TGGT1_252220 tetratricopeptide repeat domain containing protein in Toxoplasma gondii

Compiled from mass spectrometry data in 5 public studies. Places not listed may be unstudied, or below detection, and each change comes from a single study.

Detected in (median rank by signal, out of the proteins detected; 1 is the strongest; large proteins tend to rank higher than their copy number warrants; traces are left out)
tachyzoites: no. 470 of 4400 (3 studies, 280 to 600)
cultured cells: no. 480 of 2600 (1 study)

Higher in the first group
Toxoplasma gondii infection vs uninfected, in cultured human cells: quantified only in infected (n=6)